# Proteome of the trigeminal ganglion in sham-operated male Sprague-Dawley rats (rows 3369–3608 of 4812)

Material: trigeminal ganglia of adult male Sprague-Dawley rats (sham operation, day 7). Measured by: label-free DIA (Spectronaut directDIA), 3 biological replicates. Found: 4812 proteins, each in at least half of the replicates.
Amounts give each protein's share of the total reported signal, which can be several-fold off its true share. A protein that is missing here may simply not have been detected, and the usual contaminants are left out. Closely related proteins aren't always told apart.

3369. Nt5c3b (7-methylguanosine phosphate-specific 5'-nucleotidase); 22 ppm
3370. Sdf2l1 (Stromal cell-derived factor 2-like 1); 22 ppm
3371. Cfi (Complement factor I); 22 ppm
3372. Sat2 (Spermidine/spermine N1-acetyltransferase family member 2); 22 ppm
3373. Vps16 (Vacuolar protein sorting-associated protein 16 homolog); 22 ppm
3374. Col11a2 (Collagen alpha-2(XI) chain); 22 ppm
3375. Clpb (ClpB family mitochondrial disaggregase); 22 ppm
3376. Tmem117 (Transmembrane protein 117); 22 ppm
3377. Rig1 (RNA helicase); 22 ppm
3378. Samd9l (Sterile alpha motif domain containing 9 like); 22 ppm
3379. Mxra8 (Matrix remodeling-associated protein 8); 22 ppm, detected in 2 of 3
3380. Tab1 (TGF-beta activated kinase 1/MAP3K7 binding protein 1); 22 ppm
3381. Mrps27 (Small ribosomal subunit protein mS27); 22 ppm
3382. Arfgef1 (Brefeldin A-inhibited guanine nucleotide-exchange protein 1); 22 ppm
3383. ENSRNOG00000068816 (Large ribosomal subunit protein mL50); 22 ppm
3384. Ppm1e (Protein phosphatase 1E); 22 ppm
3385. Coq5 (2-methoxy-6-polyprenyl-1,4-benzoquinol methylase, mitochondrial); 22 ppm
3386. Smarcc2 (SWI/SNF related, matrix associated, actin dependent regulator of chromatin, subfamily c, member 2); 22 ppm
3387. Atxn2 (Ataxin 2); 22 ppm
3388. Fam120b (Constitutive coactivator of peroxisome proliferator-activated receptor gamma); 22 ppm
3389. Pbld (Phenazine biosynthesis-like domain-containing protein); 22 ppm
3390. Ephx2 (Bifunctional epoxide hydrolase 2); 22 ppm
3391. Unc45a (Protein unc-45 homolog A); 22 ppm
3392. Tmed4 (Transmembrane p24 trafficking protein 4); 22 ppm
3393. Rmc1 (Regulator of MON1-CCZ1); 22 ppm
3394. Lpp (Lipoma-preferred partner homolog); 22 ppm
3395. Dhfr (Dihydrofolate reductase); 22 ppm
3396. Tsc2 (Tuberin); 22 ppm
3397. Cdv3 (Protein CDV3 homolog); 22 ppm
3398. Pym1 (PYM homolog 1, exon junction complex associated factor); 22 ppm
3399. Ergic1 (Endoplasmic reticulum-Golgi intermediate compartment protein); 22 ppm
3400. Kifap3 (Kinesin-associated protein 3); 22 ppm
3401. Arih1 (RBR-type E3 ubiquitin transferase); 22 ppm
3402. Brk1 (Protein BRICK1); 22 ppm
3403. Asap2 (ArfGAP with SH3 domain, ankyrin repeat and PH domain 2); 22 ppm
3404. Mettl13 (eEF1A lysine and N-terminal methyltransferase); 22 ppm
3405. Enpp2 (Autotaxin); 22 ppm
3406. Aifm3 (Apoptosis-inducing factor 3); 22 ppm
3407. Gga2 (Golgi associated, gamma adaptin ear containing, ARF binding protein 2); 22 ppm
3408. Usp39 (Ubiquitin carboxyl-terminal hydrolase 39); 22 ppm
3409. Capn7 (Calpain-7); 22 ppm
3410. Vps50 (Syndetin); 22 ppm
3411. Fam114a1 (Family with sequence similarity 114, member A1); 22 ppm
3412. Mrps23 (Small ribosomal subunit protein mS23); 22 ppm
3413. Wdr47 (WD repeat domain 47); 22 ppm
3414. Lpgat1 (Lysophosphatidylglycerol acyltransferase 1); 22 ppm
3415. Slc13a3 (Na(+)/dicarboxylate cotransporter 3); 22 ppm
3416. Nudt21 (Cleavage and polyadenylation specificity factor subunit 5); 22 ppm
3417. Lpar1 (Lysophosphatidic acid receptor 1); 22 ppm
3418. Pex19 (Peroxisomal biogenesis factor 19); 22 ppm
3419. Rdh14 (Retinol dehydrogenase 14); 22 ppm
3420. Matn4 (Matrilin 4); 22 ppm
3421. Usp24 (ubiquitinyl hydrolase 1); 22 ppm
3422. Aspscr1 (ASPSCR1 tether for SLC2A4, UBX domain containing); 22 ppm
3423. Plcd3 (Phosphoinositide phospholipase C); 22 ppm
3424. Ndufaf3 (NADH dehydrogenase [ubiquinone] 1 alpha subcomplex assembly factor 3); 22 ppm
3425. Trim25 (E3 ubiquitin/ISG15 ligase TRIM25); 22 ppm
3426. Armt1 (Damage-control phosphatase ARMT1); 22 ppm
3427. Ecm1 (Extracellular matrix protein 1); 22 ppm
3428. Adcy5 (Adenylate cyclase type 5); 22 ppm
3429. Tnik (non-specific serine/threonine protein kinase); 22 ppm
3430. Kcna2 (Potassium voltage-gated channel subfamily A member 2); 22 ppm
3431. Kpna1 (Importin subunit alpha-5); 22 ppm
3432. Nbas (NBAS subunit of NRZ tethering complex); 22 ppm
3433. Rmdn1 (Regulator of microtubule dynamics protein 1); 22 ppm
3434. Rimoc1 (RAB7A interacting MON1-CCZ1 complex subunit 1); 22 ppm
3435. Pfkfb2 (6-phosphofructo-2-kinase/fructose-2,6-bisphosphatase 2); 22 ppm
3436. Als2 (Alsin); 22 ppm
3437. Arhgef17 (Rho guanine nucleotide exchange factor 17); 22 ppm
3438. Cyb5b (Cytochrome b5 type B); 22 ppm
3439. Krt8 (Keratin, type II cytoskeletal 8); 22 ppm
3440. Banf1 (Barrier-to-autointegration factor); 22 ppm
3441. Tram1 (Translocating chain-associated membrane protein); 22 ppm
3442. Clcn2 (Chloride channel protein 2); 22 ppm
3443. Ptprc (Receptor-type tyrosine-protein phosphatase C); 22 ppm
3444. Rpl29 (Large ribosomal subunit protein eL29); 22 ppm
3445. Nup98 (Nuclear pore complex protein Nup98-Nup96); 22 ppm
3446. Limk1 (LIM domain kinase 1); 22 ppm
3447. L1cam (Neural cell adhesion molecule L1); 22 ppm
3448. Neu1 (Sialidase-1); 21 ppm
3449. Numbl (Numb-like protein); 21 ppm
3450. Tesc (Calcineurin B homologous protein 3); 21 ppm
3451. Lbr (Delta(14)-sterol reductase LBR); 21 ppm
3452. Lrch1 (Leucine rich repeats and calponin homology domain containing 1); 21 ppm
3453. Pdcd2l (Programmed cell death 2-like); 21 ppm
3454. Ca13 (Carbonic anhydrase); 21 ppm
3455. Ccdc25 (Coiled-coil domain-containing protein 25); 21 ppm
3456. Nup214 (Nucleoporin 214); 21 ppm
3457. Derl2 (Derlin); 21 ppm
3458. Ubap2l (Ubiquitin associated protein 2-like); 21 ppm
3459. Gfpt1 (Glutamine--fructose-6-phosphate aminotransferase [isomerizing] 1); 21 ppm
3460. Myo9b (Unconventional myosin-IXb); 21 ppm
3461. Chm (Rab proteins geranylgeranyltransferase component A 1); 21 ppm
3462. Edil3 (EGF like repeats and discoidin domains 3); 21 ppm
3463. C1qa (Complement C1q subcomponent subunit A); 21 ppm
3464. Ppp4r1 (Serine/threonine-protein phosphatase 4 regulatory subunit 1); 21 ppm
3465. Cyp20a1 (Cytochrome P450 20A1); 21 ppm
3466. Tmem151a (Transmembrane protein 151A); 21 ppm
3467. Klk6 (Kallikrein related-peptidase 6); 21 ppm
3468. Aldh3a1 (Aldehyde dehydrogenase, dimeric NADP-preferring); 21 ppm
3469. Nudcd3 (NudC domain containing 3); 21 ppm
3470. Osbpl6 (Oxysterol-binding protein); 21 ppm
3471. Ppp1r12c (Protein phosphatase 1 regulatory subunit); 21 ppm
3472. A0A0G2JUJ9; 21 ppm
3473. Atpaf2 (ATP synthase mitochondrial F1 complex assembly factor 2); 21 ppm
3474. Celf1 (CUGBP Elav-like family member 1); 21 ppm
3475. Mrpl37 (Large ribosomal subunit protein mL37); 21 ppm
3476. Mpv17 (Mitochondrial inner membrane protein Mpv17); 21 ppm
3477. Commd10 (COMM domain containing 10); 21 ppm
3478. Nup107 (Nuclear pore complex protein Nup107); 21 ppm
3479. Ubl7 (Ubiquitin-like 7); 21 ppm
3480. Sart3 (Spliceosome associated factor 3, U4/U6 recycling protein); 21 ppm
3481. Uros (Uroporphyrinogen III synthase); 21 ppm
3482. Plin4 (Perilipin 4); 21 ppm
3483. Dazap1 (DAZ associated protein 1); 21 ppm
3484. Fut8 (Alpha-(1,6)-fucosyltransferase); 21 ppm
3485. Ptcd3 (Small ribosomal subunit protein mS39); 21 ppm
3486. Mrps22 (Mitochondrial ribosomal protein S22); 21 ppm
3487. Rbfox2 (RNA binding protein fox-1 homolog 2); 21 ppm
3488. Pars2 (Probable proline--tRNA ligase, mitochondrial); 21 ppm
3489. Araf (Serine/threonine-protein kinase A-Raf); 21 ppm
3490. Otulin (ubiquitinyl hydrolase 1); 21 ppm
3491. Pank1 (pantothenate kinase); 21 ppm
3492. Cog4 (Conserved oligomeric Golgi complex subunit 4); 21 ppm
3493. Kgd4 (Alpha-ketoglutarate dehydrogenase subunit 4); 21 ppm
3494. Clpp (ATP-dependent Clp protease proteolytic subunit); 21 ppm
3495. Ctss (Cathepsin S); 21 ppm
3496. Ppp1r21 (Protein phosphatase 1 regulatory subunit 21); 21 ppm
3497. Ift22 (Intraflagellar transport protein 22 homolog); 21 ppm
3498. Plcxd3 (Phosphatidylinositol-specific phospholipase C, X domain containing 3); 21 ppm
3499. Katnb1 (Katanin p80 WD40 repeat-containing subunit B1); 21 ppm
3500. Sbf2 (SET binding factor 2); 21 ppm
3501. Nt5e (5'-nucleotidase); 21 ppm
3502. Efr3a (Protein EFR3 homolog A); 21 ppm
3503. Plekha6 (Pleckstrin homology domain containing A6); 21 ppm
3504. Abhd1 (Protein ABHD1); 21 ppm
3505. Srpk2 (non-specific serine/threonine protein kinase); 21 ppm
3506. Lrpap1 (Alpha-2-macroglobulin receptor-associated protein); 21 ppm
3507. Ubr2 (E3 ubiquitin-protein ligase); 21 ppm
3508. Arfgap2 (ADP-ribosylation factor GTPase-activating protein 2); 21 ppm
3509. Tars2 (Threonine--tRNA ligase, mitochondrial); 21 ppm
3510. Txnl4a (N-terminal amino-acid N(alpha)-acetyltransferase NatA); 21 ppm
3511. Fbln5 (Fibulin-5); 21 ppm
3512. Ca5b (Carbonic anhydrase 5B, mitochondrial); 21 ppm
3513. Prkcd (Protein kinase C delta type); 21 ppm
3514. Surf4 (Surfeit locus protein 1); 21 ppm
3515. Ilkap (Integrin-linked kinase-associated serine/threonine phosphatase 2C); 21 ppm
3516. Rai14 (Ankycorbin); 21 ppm
3517. Ankh (ANKH inorganic pyrophosphate transport regulator); 21 ppm
3518. Tstd3 (Thiosulfate sulfurtransferase like domain containing 3); 21 ppm
3519. Nup43 (LOC683983 protein); 21 ppm
3520. Manba (Beta-mannosidase); 21 ppm
3521. Wdr5 (WD repeat-containing protein 5); 21 ppm
3522. Taok2 (Serine/threonine-protein kinase TAO2); 21 ppm
3523. Rdh16 (Retinol dehydrogenase 16); 21 ppm
3524. Rassf2 (Ras association domain-containing protein 2); 21 ppm
3525. Syt12 (Synaptotagmin-12); 21 ppm
3526. Clpx (ATP-dependent clpX-like chaperone, mitochondrial); 21 ppm
3527. Pcna (Proliferating cell nuclear antigen); 21 ppm
3528. Lipo1 (Lipase); 21 ppm
3529. Tbc1d5 (TBC1 domain family member 5); 21 ppm
3530. Snx14 (Sorting nexin 14); 21 ppm
3531. Mvb12a (Multivesicular body subunit 12A); 21 ppm
3532. Ube2r2 (Ubiquitin-conjugating enzyme E2R 2); 20 ppm
3533. Clstn1 (Calsyntenin-1); 20 ppm
3534. Slc2a3 (Solute carrier family 2, facilitated glucose transporter member 3); 20 ppm
3535. Gskip (GSK3B-interacting protein); 20 ppm
3536. S1pr1 (Sphingosine 1-phosphate receptor 1); 20 ppm
3537. Ppp6c (Serine/threonine-protein phosphatase 6 catalytic subunit); 20 ppm
3538. Rilpl1 (RILP-like protein 1); 20 ppm
3539. Inmt (Indolethylamine N-methyltransferase); 20 ppm
3540. Mast1 (Microtubule-associated serine/threonine-protein kinase 1); 20 ppm
3541. Mboat7 (Leukocyte receptor cluster member 4); 20 ppm
3542. Irf2bp2 (Interferon regulatory factor 2 binding protein 2); 20 ppm
3543. Fads1 (Acyl-CoA (8-3)-desaturase); 20 ppm
3544. Odr4 (Protein odr-4 homolog); 20 ppm
3545. Ptar1 (Protein prenyltransferase alpha subunit repeat containing 1); 20 ppm
3546. Lmod1 (Leiomodin-1); 20 ppm
3547. Ano6 (Anoctamin); 20 ppm
3548. Cfdp1 (Craniofacial development protein 1); 20 ppm
3549. D3ZHQ1; 20 ppm
3550. Fbxo3 (F-box only protein 3); 20 ppm
3551. Slc33a1 (Acetyl-coenzyme A transporter 1); 20 ppm
3552. Bcl2l1 (Bcl-2-like protein 1); 20 ppm
3553. Sdsl (Serine dehydratase-like); 20 ppm
3554. Oxsm (3-oxoacyl-[acyl-carrier-protein] synthase, mitochondrial); 20 ppm
3555. Bag1 (BAG family molecular chaperone regulator 1); 20 ppm
3556. Thsd7a (Thrombospondin type-1 domain-containing protein 7A); 20 ppm
3557. Arhgef40 (Rho guanine nucleotide exchange factor 40); 20 ppm
3558. Bicd2 (BICD cargo adaptor 2); 20 ppm
3559. Use1 (Vesicle transport protein USE1); 20 ppm
3560. Enpep (Glutamyl aminopeptidase); 20 ppm
3561. Tut7 (RNA uridylyltransferase); 20 ppm
3562. Vamp5 (Vesicle-associated membrane protein 5); 20 ppm
3563. Arhgef37 (Rho guanine nucleotide exchange factor 37); 20 ppm
3564. Adgrl3 (Adhesion G protein-coupled receptor L3); 20 ppm
3565. Ssbp1 (Single-stranded DNA-binding protein, mitochondrial); 20 ppm
3566. Stat5b (Signal transducer and activator of transcription); 20 ppm
3567. Necab1 (N-terminal EF-hand calcium-binding protein 1); 20 ppm
3568. Wdr45 (WD repeat domain phosphoinositide-interacting protein 4); 20 ppm
3569. Acot13 (Acyl-CoA thioesterase 13); 20 ppm
3570. Ubqln4 (Ubiquilin-4); 20 ppm
3571. Slc22a2 (Solute carrier family 22 member 2); 20 ppm
3572. Inpp5a (Inositol polyphosphate-5-phosphatase A); 20 ppm
3573. Wasf1 (Actin-binding protein WASF1); 20 ppm
3574. Rab12 (Ras-related protein Rab-12); 20 ppm
3575. Tex264 (Testis expressed 264); 20 ppm
3576. Nrxn1 (Neurexin-1); 20 ppm
3577. Timm8b (Mitochondrial import inner membrane translocase subunit Tim8 B); 20 ppm
3578. Ptgr1 (Prostaglandin reductase 1); 20 ppm
3579. Galnt2 (Polypeptide N-acetylgalactosaminyltransferase); 20 ppm
3580. Shoc2 (Leucine-rich repeat protein SHOC-2); 20 ppm
3581. Fry (FRY microtubule binding protein); 20 ppm
3582. Pnpla6 (Patatin-like phospholipase domain containing 6); 20 ppm
3583. Tmlhe (Trimethyllysine dioxygenase, mitochondrial); 20 ppm
3584. A0A8I5ZM67; 20 ppm
3585. Cndp1 (Beta-Ala-His dipeptidase); 20 ppm
3586. Arfip2 (Arfaptin-2); 20 ppm
3587. Usp10 (Ubiquitin carboxyl-terminal hydrolase 10); 20 ppm
3588. Gar1 (H/ACA ribonucleoprotein complex subunit 1); 20 ppm
3589. Serpind1 (Heparin cofactor 2); 20 ppm
3590. Fcho2 (F-BAR domain only protein 2); 20 ppm
3591. Edf1 (Endothelial differentiation-related factor 1); 20 ppm
3592. C8a (Complement C8 alpha chain); 20 ppm
3593. Mpo (Myeloperoxidase); 20 ppm
3594. Sv2b (Synaptic vesicle glycoprotein 2B); 20 ppm
3595. Cog7 (Conserved oligomeric Golgi complex subunit 7); 19 ppm
3596. Ranbp3 (Ran-binding protein 3); 19 ppm
3597. Vps33b (Vacuolar protein sorting-associated protein 33B); 19 ppm
3598. Ip6k1 (Inositol hexakisphosphate kinase 1); 19 ppm
3599. Clcn6 (Chloride channel protein); 19 ppm
3600. Jmy (Junction mediating and regulatory protein, p53 cofactor); 19 ppm
3601. Clybl (Citramalyl-CoA lyase, mitochondrial); 19 ppm
3602. Taco1 (Translational activator of cytochrome c oxidase 1); 19 ppm
3603. Dpp9 (dipeptidyl-peptidase IV); 19 ppm
3604. Xpo5 (Exportin-5); 19 ppm
3605. Map1s (Microtubule-associated protein 1S); 19 ppm
3606. Slc25a51 (Mitochondrial nicotinamide adenine dinucleotide transporter SLC25A51); 19 ppm
3607. C2cd2l (C2CD2-like); 19 ppm
3608. Dgkh (Diacylglycerol kinase); 19 ppm